ymfJ, Uncharacterized protein YmfJ in Bacillus subtilis

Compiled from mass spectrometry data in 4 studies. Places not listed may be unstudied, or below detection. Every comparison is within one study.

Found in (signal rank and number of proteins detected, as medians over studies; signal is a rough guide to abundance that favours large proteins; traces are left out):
* spores and germinating cells — rank 10 of 1500 (1 study)
* spores — rank 160 of 1500 (2 studies, 5 to 310)

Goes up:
* 20 h vs 8 h of biofilm growth — pellicle biofilm of Bacillus subtilis NCIB 3610 — quantified only in 20 h (n=3)